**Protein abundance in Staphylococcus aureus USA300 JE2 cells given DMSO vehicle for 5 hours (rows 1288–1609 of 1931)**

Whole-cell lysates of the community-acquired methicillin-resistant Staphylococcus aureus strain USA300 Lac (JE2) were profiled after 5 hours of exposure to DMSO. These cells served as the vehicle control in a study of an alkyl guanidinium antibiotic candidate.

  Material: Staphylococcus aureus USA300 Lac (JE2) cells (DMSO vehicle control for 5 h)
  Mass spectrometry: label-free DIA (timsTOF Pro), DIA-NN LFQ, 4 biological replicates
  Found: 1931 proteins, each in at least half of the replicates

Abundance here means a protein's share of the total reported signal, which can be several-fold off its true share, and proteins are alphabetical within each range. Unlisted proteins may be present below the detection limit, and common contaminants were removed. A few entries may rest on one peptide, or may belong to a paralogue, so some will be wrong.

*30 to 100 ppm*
agrA (Accessory gene regulator protein A) [A0A0H2XH08]; arcB (Ornithine carbamoyltransferase) [A0A0H2XIV7]; argG (Argininosuccinate synthase) [Q2FIB4]; arsC (Arsenate reductase) [Q2FFW6]; birA (Bifunctional ligase/repressor BirA) [A0A0H2XG87]; brnQ (Branched-chain amino acid transport system carrier protein) [A0A0H2XHJ7]; budA (Alpha-acetolactate decarboxylase) [A0A0H2XFQ6]; clfA (Clumping factor A) [A0A0H2XG16].
cobB (NAD-dependent protein deacetylase) [A0A0H2XID9]; copA (Copper-exporting P-type ATPase) [Q2FDV0]; crtO (Glycosyl-4,4'-diaponeurosporenoate acyltransferase) [Q2FDU2]; dapA (4-hydroxy-tetrahydrodipicolinate synthase) [Q2FH43]; dapB (4-hydroxy-tetrahydrodipicolinate reductase) [Q2FH42]; dnaE (DNA polymerase III subunit alpha) [A0A0H2XJJ3]; dut (dUTP diphosphatase) [A0A0H2XGT5]; essD (Type VII secretion system protein EssD) [A0A0H2XIV9].
fnbA (Fibronectin-binding protein A) [Q2FE03]; fnbB (Fibronectin-binding protein B) [A0A0H2XKG3]; ftsL (Cell division protein FtsL) [A0A0H2XH39]; glnR (Glutamine synthetase repressor) [A0A0H2XEP9]; gltC (LysR family regulatory protein) [A0A0H2XGH0]; gltS (Sodium/glutamate symporter) [A0A0H2XHV9]; gntR (Gluconate operon transcriptional repressor) [A0A0H2XGZ5]; hisC (Histidinol-phosphate aminotransferase) [Q2FIR7].
holB (DNA polymerase III subunit delta') [A0A0H2XHN8]; ilvD (Dihydroxy-acid dehydratase) [Q2FF71]; lacB (Galactose-6-phosphate isomerase subunit LacB) [Q2FET8]; lacD (Tagatose 1,6-diphosphate aldolase) [Q2FEU0]; lipL (Octanoyl-[GcvH]:protein N-octanoyltransferase) [A0A0H2XIP4]; lspA (Lipoprotein signal peptidase) [Q2FHP2]; lysP (Lysine-specific permease) [A0A0H2XJI8]; lytH (Probable cell wall amidase LytH) [Q2FG95].
menC (o-succinylbenzoate synthase) [A0A0H2XI82]; menH (Putative 2-succinyl-6-hydroxy-2,4-cyclohexadiene-1-carboxylate synthase) [A0A0H2XHI9]; metN2 (Methionine import ATP-binding protein MetN 2) [Q2FII2]; mgtE (Magnesium transporter MgtE) [A0A0H2XF27]; mnhC1 (Na(+)/H(+) antiporter subunit C1) [Q2FIC5]; mnhE1 (Na(+)/H(+) antiporter subunit E1) [Q2FIC7]; mobB (Molybdopterin-guanine dinucleotide biosynthesis protein B) [A0A0H2XE14]; modC (Molybdenum ABC transporter, ATP-binding protein ModC) [A0A0H2XGR6].
moeB (Molybdopterin biosynthesis protein B) [A0A0H2XGQ6]; mupG (6-phospho-N-acetylmuramidase) [A0A0H2XHV5]; mutM (Formamidopyrimidine-DNA glycosylase) [A0A0H2XHT1]; mutY (Adenine DNA glycosylase) [A0A0H2XH44]; nadD (Probable nicotinate-nucleotide adenylyltransferase) [Q2FGD0]; narJ (Respiratory nitrate reductase, delta subunit) [A0A0H2XJ07]; nth (Endonuclease III) [A0A0H2XF32]; opuCc (Glycine betaine/carnitine/choline ABC transporter) [A0A0H2XIQ0].
pabA (Para-aminobenzoate synthase, glutamine amidotransferase, component II) [A0A0H2XK89]; pfoR (Perfringolysin O regulator protein) [A0A0H2XIE4]; pheA (Prephenate dehydratase) [A0A0H2XDY8]; phoU (Phosphate-specific transport system accessory protein PhoU) [A0A0H2XIK6]; pnbA (Carboxylic ester hydrolase) [A0A0H2XHF0]; potD (Spermidine/putrescine ABC transporter, spermidine/putrescine-binding protein) [A0A0H2XGL3]; pstS (Phosphate-binding protein PstS) [Q2FH48]; pyrP (Uracil permease) [A0A0H2XFJ8].
queE (7-carboxy-7-deazaguanine synthase) [A0A0H2XIN6]; queG (Epoxyqueuosine reductase) [A0A0H2XFV6]; rbsD (D-ribose pyranase) [Q2FK01]; recF (DNA replication and repair protein RecF) [Q2FKQ2]; recG (ATP-dependent DNA helicase RecG) [A0A0H2XIE8]; recO (DNA repair protein RecO) [Q2FGF7]; recQ (DNA helicase) [A0A0H2XEG6]; recU (Holliday junction resolvase RecU) [Q2FGZ1].
ribBA (Riboflavin biosynthesis protein RibBA) [A0A0H2XH77]; rnhC (Ribonuclease HIII) [Q2FHU1]; rnpA (Ribonuclease P protein component) [Q2FDE7]; sarX (HTH-type transcriptional regulator SarX) [Q2FIX1]; SAUSA300_0022 (YycH protein) [A0A0H2XID8]; SAUSA300_0023 (YycI protein) [A0A0H2XER1]; SAUSA300_0024 (Metallo-beta-lactamase family protein) [A0A0H2XG71]; SAUSA300_0031 (MaoC-like domain-containing protein) [A0A0H2XG12].
SAUSA300_0081 (TIGR04141 family sporadically distributed protein) [A0A0H2XHK4]; SAUSA300_0093 (Transcriptional regulator, LysR family domain protein) [A0A0H2XFD5]; SAUSA300_0104 (Transcriptional regulator, AraC family) [A0A0H2XHB8]; SAUSA300_0128 (Uncharacterized protein) [A0A0H2XFS7]; SAUSA300_0147 (5' nucleotidase family protein) [A0A0H2XI33]; SAUSA300_0195 (RpiR family transcriptional regulator) [A0A0H2XFS2]; SAUSA300_0200 (Peptide ABC transporter, ATP-binding protein) [A0A0H2XI71]; SAUSA300_0210 (Maltose ABC transporter, permease protein) [A0A0H2XGF9].
SAUSA300_0211 (Maltose ABC transporter, permease protein) [A0A0H2XH51]; SAUSA300_0219 (Putative iron compound A C transporter, iron compound-binding protein) [A0A0H2XH19]; SAUSA300_0230 (Putative membrane protein) [A0A0H2XIH0]; SAUSA300_0236 (PTS system, IIBC components) [A0A0H2XGK7]; SAUSA300_0258 (Transcriptional regulator, GntR family) [A0A0H2XG90]; SAUSA300_0265 (Putative ribose operon repressor) [A0A0H2XFC5]; SAUSA300_0266 (Uncharacterized protein) [A0A0H2XIJ2]; SAUSA300_0283 (Type VII secretion system protein EssC) [A0A0H2XEV3].
SAUSA300_0296 (TIGR01741 family protein) [A0A0H2XG60]; SAUSA300_0302 (TIGR01741 family protein) [A0A0H2XKD6]; SAUSA300_0311 (PfkB family carbohydrate kinase) [A0A0H2XHP2]; SAUSA300_0326 (Protein-ADP-ribose hydrolase) [A0A0H2XG50]; SAUSA300_0327 (Deacetylase sirtuin-type domain-containing protein) [A0A0H2XHK5]; SAUSA300_0328 (Lipoate--protein ligase) [A0A0H2XIN3]; SAUSA300_0332 (Mannitol-specific phosphotransferase enzyme IIA component) [A0A0H2XFR4]; SAUSA300_0333 (Mannitol-specific phosphotransferase enzyme IIA component) [A0A0H2XGW6].
SAUSA300_0343 (Acetyltransferase, GNAT family) [A0A0H2XG13]; SAUSA300_0350 (Transcriptional regulator, Cro/CI family-related protein) [A0A0H2XGL7]; SAUSA300_0351 (Putative membrane protein) [A0A0H2XIB9]; SAUSA300_0363 (Cytosolic protein) [A0A0H2XF96]; SAUSA300_0391 (Endoribonuclease MazF) [A0A0H2XK32]; SAUSA300_0414 (Uncharacterized lipoprotein SAUSA300_0414) [Q2FJK1]; SAUSA300_0417 (Uncharacterized lipoprotein SAUSA300_0417) [Q2FJJ8]; SAUSA300_0420 (Cytosolic protein) [A0A0H2XKB6].
SAUSA300_0441 (Acetyltransferase, GNAT family) [A0A0H2XIC5]; SAUSA300_0458 (Orn/Lys/Arg decarboxylase) [A0A0H2XII6]; SAUSA300_0464 (Methyltransferase) [A0A0H2XE11]; SAUSA300_0485 (Cell-division initiation protein) [A0A0H2XFQ2]; SAUSA300_0503 (HTH-type transcriptional regulator NorG) [A0A0H2XF80]; SAUSA300_0529 (RNA-binding protein SAUSA300_0529) [Q2FJ96]; SAUSA300_0542 (Deoxynucleoside kinase family protein) [A0A0H2XGW9]; SAUSA300_0558 (Putative proline/betaine transporter) [A0A0H2XGD5].
SAUSA300_0566 (Amino acid permease) [A0A0H2XJ17]; SAUSA300_0595 (DUF1934 family protein) [A0A0H2XHG2]; SAUSA300_0603 (Uncharacterized protein) [A0A0H2XHI5]; SAUSA300_0617 (Na+/H+ antiporter) [A0A0H2XKF9]; SAUSA300_0639 (Uncharacterized protein) [A0A0H2XIM3]; SAUSA300_0641 (Putative lipase/esterase) [A0A0H2XHH9]; SAUSA300_0650 (Phosphate transporter family protein) [A0A0H2XH71]; SAUSA300_0656 (DUF985 domain-containing protein) [A0A0H2XI13].
SAUSA300_0657 (DUF402 domain-containing protein) [A0A0H2XF83]; SAUSA300_0670 (ABC transporter, ATP-binding protein, MsbA family) [A0A0H2XFC0]; SAUSA300_0671 (ABC transporter, ATP-binding protein, MsbA family) [A0A0H2XIM2]; SAUSA300_0692 (DoxX family protein) [A0A0H2XK77]; SAUSA300_0699 (Chorismate binding enzyme domain protein) [A0A0H2XIN7]; SAUSA300_0704 (ABC transporter, ATP-binding protein) [A0A0H2XIP2]; SAUSA300_0706 (Putative osmoprotectant ABC transporter, ATP-binding protein) [A0A0H2XET0]; SAUSA300_0709 (Putative 5'(3')-deoxyribonucleotidase) [A0A0H2XJ65].
SAUSA300_0714 (Integral membrane protein) [A0A0H2XE62]; SAUSA300_0720 (Putative iron compound ABC transporter, ATP-binding protein) [A0A0H2XFV3]; SAUSA300_0729 (Integral membrane protein) [A0A0H2XEB7]; SAUSA300_0731 (Glycosyl transferase, group 4 family protein) [A0A0H2XJ02]; SAUSA300_0779 (Phage protein) [A0A0H2XE07]; SAUSA300_0783 (Phosphoglycerate mutase family protein) [A0A0H2XI45]; SAUSA300_0785 (Acetyltransferase, GNAT family) [A0A0H2XEG8]; SAUSA300_0826 (DUF72 domain-containing protein) [A0A0H2XFH4].
SAUSA300_0945 (Isochorismate synthase) [A0A0H2XJA7]; SAUSA300_0956 (GCN5-related N-acetyltransferase) [A0A0H2XGR8]; SAUSA300_0964 (Chitinase-related protein) [A0A0H2XED4]; SAUSA300_0977 (Cobalt transport family protein) [A0A0H2XK20]; SAUSA300_0978 (ABC transporter, ATP-binding protein) [A0A0H2XIJ9]; SAUSA300_0987 (Cytochrome D ubiquinol oxidase, subunit II) [A0A0H2XJA4]; SAUSA300_1008 (YlaF family protein) [A0A0H2XI77]; SAUSA300_1019 (YlbF family regulator) [A0A0H2XDY7].
SAUSA300_1051 (Phosphoesterase) [A0A0H2XFL3]; SAUSA300_1052 (Fibrinogen-binding protein) [A0A0H2XH00]; SAUSA300_1069 (Noncanonical pyrimidine nucleotidase, YjjG family) [A0A0H2XHW4]; SAUSA300_1081 (Purine nucleoside phosphorylase) [A0A0H2XHB3]; SAUSA300_1084 (YggT family protein) [A0A0H2XHT5]; SAUSA300_1088 (Glyoxalase family protein) [A0A0H2XEH6]; SAUSA300_1106 (Putative lipoprotein) [A0A0H2XF17]; SAUSA300_1173 (Putative acetoacetyl-CoA reductase) [A0A0H2XIB3].
SAUSA300_1180 (Uncharacterized protein) [A0A0H2XH27]; SAUSA300_1203 (DNA-binding protein) [A0A0H2XJX2]; SAUSA300_1211 (LSM domain protein) [A0A0H2XHQ8]; SAUSA300_1291 (Uncharacterized hydrolase SAUSA300_1291) [Q2FH40]; SAUSA300_1301 (Uncharacterized protein) [A0A0H2XEZ0]; SAUSA300_1314 (UPF0346 protein SAUSA300_1314) [Q2FH17]; SAUSA300_1324 (Probable queuosine precursor transporter) [A0A0H2XER0]; SAUSA300_1326 (Putative cell wall enzyme EbsB) [A0A0H2XHF9].
SAUSA300_1335 (DUF4889 domain-containing protein) [A0A0H2XFD4]; SAUSA300_1348 (PolyA polymerase) [A0A0H2XI79]; SAUSA300_1440 (Uncharacterized protein) [A0A0H2XET3]; SAUSA300_1462 (Putative aromatic acid exporter C-terminal domain-containing protein) [A0A0H2XHW5]; SAUSA300_1550 (Methyltransf_25 domain-containing protein) [A0A0H2XJY9]; SAUSA300_1561 (Putative membrane protein) [A0A0H2XIV4]; SAUSA300_1580 (Bacterial luciferase family protein) [A0A0H2XF54]; SAUSA300_1631 (Replication initiation and membrane attachment protein) [A0A0H2XDZ9].
SAUSA300_1669 (Aminotransferase, class V) [A0A0H2XJX6]; SAUSA300_1706 (Radical SAM core domain-containing protein) [A0A0H2XJI3]; SAUSA300_1721 (Staphylococcal protein) [A0A0H2XIC8]; SAUSA300_1723 (Staphylococcal protein) [A0A0H2XJ35]; SAUSA300_1733 (Peptidase_S9 domain-containing protein) [A0A0H2XEP2]; SAUSA300_1744 (Uncharacterized protein) [A0A0H2XK67]; SAUSA300_1796 (UPF0754 membrane protein SAUSA300_1796) [Q2FFP9]; SAUSA300_1798 (DNA-binding response regulator) [A0A0H2XHP5].
SAUSA300_1809 (Putative membrane protein) [A0A0H2XHA7]; SAUSA300_1858 (Radical SAM core domain-containing protein) [A0A0H2XH15]; SAUSA300_1870 (UPF0421 protein SAUSA300_1870) [Q2FFK6]; SAUSA300_1907 (DUF1700 domain-containing protein) [A0A0H2XH69]; SAUSA300_1913 (ABC transporter, ATP-binding protein) [A0A0H2XJV3]; SAUSA300_1914 (GntR family regulatory protein) [A0A0H2XFR6]; SAUSA300_1930 (Probable transglycosylase IsaA) [A0A0H2XIE5]; SAUSA300_1978 (Ferric hydroxamate receptor) [A0A0H2XGM1].
SAUSA300_2001 (DNA mismatch repair protein-like protein) [A0A0H2XER5]; SAUSA300_2004 (Gcp-like domain-containing protein) [A0A0H2XFJ4]; SAUSA300_2029 (YdbS-like PH domain-containing protein) [A0A0H2XIV5]; SAUSA300_2030 (Putative membrane protein) [A0A0H2XIQ7]; SAUSA300_2045 (HD domain protein) [A0A0H2XH61]; SAUSA300_2086 (Uncharacterized protein) [A0A0H2XHY5]; SAUSA300_2140 (D-ornithine--citrate ligase SfnaD) [A0A0H2XFX5]; SAUSA300_2168 (AAA+ ATPase domain-containing protein) [A0A0H2XIL9].
SAUSA300_2169 (Uncharacterized protein) [A0A0H2XF36]; SAUSA300_2271 (Phosphosugar-binding transcriptional regulator) [A0A0H2XII0]; SAUSA300_2273 (Na+/H+ antiporter family protein) [A0A0H2XHM4]; SAUSA300_2279 (LysR family regulatory protein) [A0A0H2XER9]; SAUSA300_2284 (Uncharacterized protein) [A0A0H2XFB2]; SAUSA300_2290 (Putative 3-methyladenine DNA glycosylase) [Q2FEF3]; SAUSA300_2294 (Thioesterase) [A0A0H2XHL9]; SAUSA300_2310 (Uncharacterized HTH-type transcriptional regulator SAUSA300_2310) [Q2FED3].
SAUSA300_2318 (GCN5-related N-acetyltransferase) [A0A0H2XFX9]; SAUSA300_2319 (Ferredoxin--NADP reductase) [Q2FEC4]; SAUSA300_2322 (Transcriptional regulator, TetR family) [A0A0H2XI31]; SAUSA300_2326 (Transcription regulatory protein) [A0A0H2XGW2]; SAUSA300_2339 (GAF domain-containing protein) [A0A0H2XKD5]; SAUSA300_2344 (Uroporphyrinogen-III C-methyltransferase) [A0A0H2XH60]; SAUSA300_2354 (Putative lipoprotein) [A0A0H2XFS3]; SAUSA300_2355 (Putative lipoprotein) [A0A0H2XH23].
SAUSA300_2384 (Putative Na+/H+ antiporter) [A0A0H2XIC7]; SAUSA300_2386 (Beta-lactamase) [A0A0H2XF03]; SAUSA300_2401 (Putative mRNA interferase YoeB) [A0A0H2XJD8]; SAUSA300_2424 (Uncharacterized protein SAUSA300_2424) [Q2FE19]; SAUSA300_2430 (Uncharacterized lipoprotein SAUSA300_2430) [Q2FE14]; SAUSA300_2452 (Transcriptional regulator, MarR family) [A0A0H2XFK7]; SAUSA300_2458 (Glyoxylase family protein) [A0A0H2XH36]; SAUSA300_2459 (Transcriptional regulator, MarR family) [A0A0H2XHV0].
SAUSA300_2468 (Acetyltransferase, GNAT family) [A0A0H2XHS3]; SAUSA300_2480 (Transcriptional regulator, LysR family) [A0A0H2XI75]; SAUSA300_2489 (Antibiotic transport-associated protein-like protein) [A0A0H2XIZ6]; SAUSA300_2492 (Acetyltransferase) [A0A0H2XI29]; SAUSA300_2497 (Aminotransferase) [A0A0H2XFY9]; SAUSA300_2527 (Uncharacterized protein) [A0A0H2XDZ5]; SAUSA300_2531 (Hydrolase, CocE/NonD family) [A0A0H2XGQ4]; SAUSA300_2553 (Precorrin-2 dehydrogenase) [A0A0H2XF98].
SAUSA300_2557 (Putative hemin import ATP-binding protein HrtA) [A0A0H2XI53]; SAUSA300_2559 (DNA-binding response regulator) [A0A0H2XFT5]; SAUSA300_2590 (Flavin reductase like domain-containing protein) [A0A0H2XHG1]; SAUSA300_2625 (Transcriptional regulator, PadR family) [A0A0H2XG94]; sbcD (Nuclease SbcCD subunit D) [Q2FH89]; scrR (Sucrose operon repressor) [A0A0H2XI49]; sdaAB (L-serine deaminase) [A0A0H2XGD2]; sdcS (Sodium-dependent dicarboxylate transporter SdcS) [Q2FFH9].
sdrE (Serine-aspartate repeat-containing protein E) [Q2FJ77]; secG (Protein-export membrane protein SecG) [A0A0H2XGK5]; serA (D-3-phosphoglycerate dehydrogenase) [A0A0H2XEW3]; spsA (Signal peptidase I) [A0A0H2XHY0]; spxH (ClpXP adapter protein SpxH) [Q2FI75]; sraP (Serine-rich adhesin for platelets) [Q2FDK5]; tadA (tRNA-specific adenosine deaminase) [A0A0H2XFN7]; tagB (Teichoic acid biosynthesis protein B) [A0A0H2XHY7].
tagG (Transport permease protein) [A0A0H2XIF1]; tcaA (Membrane-associated protein TcaA) [Q2FEE1]; tilS (tRNA(Ile)-lysidine synthase) [A0A0H2XJL1]; tmcAL (tRNA(Met) cytidine acetate ligase) [Q2FHV5]; ureE (Urease accessory protein UreE) [Q2FEK2]; uvrC (UvrABC system protein C) [Q2FHT5]; vraB (Acetyl-CoA c-acetyltransferase) [A0A0H2XIB7]; vraS (Sensor protein VraS) [A0A0H2XJC3].
xerC (Tyrosine recombinase XerC) [Q2FHI6].

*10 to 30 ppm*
acuC (Acetoin utilization protein AcuC) [A0A0H2XFZ4]; alr2 (Alanine racemase) [A0A0H2XI95]; alsS (Alpha-acetolactate synthase) [A0A0H2XHS9]; arcA (Arginine deiminase) [A0A0H2XJ80]; bioB (Biotin synthase) [Q2FE72]; hemA (Glutamyl-tRNA reductase) [Q2FG64]; hptS (Sensor protein kinase HptS) [Q2FK46]; ilvC (Ketol-acid reductoisomerase (NADP(+))) [Q2FF68]; ispE (Putative 4-diphosphocytidyl-2-C-methyl-D-erythritol kinase) [Q2FJE7]; lacE (PTS system lactose-specific EIICB component) [A0A0H2XGH3]; oppB (Oligopeptide ABC transporter, permease protein) [A0A0H2XID7]; pcp (Pyrrolidone-carboxylate peptidase) [Q2FDH1]; pcrB (Heptaprenylglyceryl phosphate synthase) [Q2FFI9]; putP (Sodium/proline symporter) [Q2FFJ3]; ribD (Riboflavin biosynthesis protein RibD) [A0A0H2XHA4]; SAUSA300_0030 (Putative glycerophosphoryl diester phosphodiesterase) [A0A0H2XH22]; SAUSA300_0073 (Peptide ABC transporter, peptide-binding protein) [A0A0H2XIR7]; SAUSA300_0100 (Uncharacterized lipoprotein SAUSA300_0100) [Q2FKG1]; SAUSA300_0101 (Uncharacterized lipoprotein SAUSA300_0101) [Q2FKG0]; SAUSA300_0179 (Formate dehydrogenase) [A0A0H2XFP0]; SAUSA300_0181 (Putative long chain fatty acid-CoA ligase VraA) [A0A0H2XH05]; SAUSA300_0207 (Lysostaphin) [A0A0H2XGS4]; SAUSA300_0222 (Putative membrane protein) [A0A0H2XG75]; SAUSA300_0269 (Choloylglycine hydrolase family protein) [A0A0H2XHR9]; SAUSA300_0271 (ABC transporter, ATP-binding protein) [A0A0H2XFY2]; SAUSA300_0317 (MurR/RpiR family transcriptional regulator) [A0A0H2XEN1]; SAUSA300_0322 (NADH-dependent flavin oxidoreductase, Oye family) [A0A0H2XJ96]; SAUSA300_0338 (Glyoxalase family protein) [A0A0H2XJG1].
SAUSA300_0421 (Cytosolic protein) [A0A0H2XHM9]; SAUSA300_0564 (YwdI family protein) [A0A0H2XED8]; SAUSA300_0568 (Integral membrane protein) [A0A0H2XED1]; SAUSA300_0661 (DUF1129 family protein) [A0A0H2XE24]; SAUSA300_0683 (Lactose phosphotransferase system repressor) [A0A0H2XH29]; SAUSA300_0724 (Putative lipoprotein) [A0A0H2XIF2]; SAUSA300_0803 (Transcriptional regulator, Cro/CI family) [A0A0H2XGM4]; SAUSA300_0957 (Uncharacterized protein SAUSA300_0957) [Q2FI23]; SAUSA300_0998 (Uncharacterized protein) [A0A0H2XFU9]; SAUSA300_1012 (UPF0358 protein SAUSA300_1012) [Q2FHW8]; SAUSA300_1022 (DUF7147 domain-containing protein) [A0A0H2XH83]; SAUSA300_1129 (UPF0122 protein SAUSA300_1129) [Q2FHK2]; SAUSA300_1231 (Gamma-aminobutyrate permease) [A0A0H2XDZ6]; SAUSA300_1300 (Putative branched-chain amino acid carrier protein SAUSA300_1300) [Q2FH31]; SAUSA300_1354 (Uncharacterized protein) [A0A0H2XHL1]; SAUSA300_1397 (PhiSLT ORF213-like protein, major tail protein) [A0A0H2XGX7]; SAUSA300_1560 (Uncharacterized protein) [A0A0H2XIM6]; SAUSA300_1581 (Uncharacterized protein) [A0A0H2XG02]; SAUSA300_1606 (DUF4930 family protein) [A0A0H2XGA4]; SAUSA300_1750 (SMEK domain-containing protein) [A0A0H2XK90]; SAUSA300_1799 (Histidine kinase) [A0A0H2XGS2]; SAUSA300_1867 (Cell wall-active antibiotics response LiaF-like C-terminal domain-containing protein) [A0A0H2XHE4]; SAUSA300_1890 (Staphopain A) [A0A0H2XEH7]; SAUSA300_1910 (Putative membrane protein) [A0A0H2XHG8]; SAUSA300_2031 (YdbS-like PH domain-containing protein) [A0A0H2XIF8]; SAUSA300_2099 (Cation efflux family protein) [A0A0H2XEW9]; SAUSA300_2103 (ABC transporter, ATP-binding protein) [A0A0H2XFV4]; SAUSA300_2131 (Metal-dependent hydrolase) [A0A0H2XEC2].
SAUSA300_2137 (Alanine racemase N-terminal domain-containing protein) [A0A0H2XIV3]; SAUSA300_2232 (Acetyltransferase, GNAT family) [A0A0H2XEC4]; SAUSA300_2276 (Peptidase, M20/M25/M40 family) [A0A0H2XG69]; SAUSA300_2380 (AraC effector-binding domain-containing protein) [A0A0H2XHV1]; SAUSA300_2385 (Putative membrane protein) [A0A0H2XDX7]; SAUSA300_2407 (Oligopeptide ABC transporter, ATP-binding protein) [A0A0H2XHV4]; SAUSA300_2408 (Oligopeptide ABC transporter, ATP-binding protein) [A0A0H2XGH8]; SAUSA300_2457 (Phospholipase/carboxylesterase family protein) [A0A0H2XIW7]; SAUSA300_2482 (Uncharacterized protein) [A0A0H2XH59]; SAUSA300_2509 (Transcriptional regulator, TetR family) [A0A0H2XH10]; SAUSA300_2514 (DUF2316 family protein) [A0A0H2XIX6]; SAUSA300_2581 (Putative surface anchored protein) [A0A0H2XF70]; SAUSA300_2614 (Putative lipoprotein) [A0A0H2XEH9]; sek (Staphylococcal enterotoxin K) [A0A0H2XJE8]; seq (Staphylococcal enterotoxin Q) [A0A0H2XFV8]; treR (Trehalose operon repressor) [A0A0H2XE82]; trhO (tRNA uridine(34) hydroxylase) [Q2FDH2].